# Negative-mode targeted metabolites in leaves of mock-inoculated maize at 28°C

Leaves of 14-day-old maize plants were mock-inoculated with 0.1% Tween 20 at 28°C and harvested 72 hours later. They were analysed by reversed-phase UHPLC-Orbitrap mass spectrometry in negative ion mode. A small set of organic acids and other metabolites was identified against pure standards.

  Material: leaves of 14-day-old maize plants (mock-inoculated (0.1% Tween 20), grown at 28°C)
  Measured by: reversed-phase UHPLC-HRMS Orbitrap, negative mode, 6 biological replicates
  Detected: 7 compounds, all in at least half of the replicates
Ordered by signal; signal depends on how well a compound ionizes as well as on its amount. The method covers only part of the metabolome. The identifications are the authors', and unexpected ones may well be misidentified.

| Rank | Metabolite |
| --- | --- |
| 1 | Citric acid |
| 2 | Shikimic acid |
| 3 | Salicylic acid |
| 4 | Valine |
| 5 | Ribose 5-phosphate |
| 6 | Mevalonic acid |
| 7 | Catechol |

Citric acid has by far the strongest signal, followed by shikimic acid, the precursor of aromatic amino acids and phenylpropanoids. Salicylic acid, a defence hormone, is also detected in these unstressed leaves.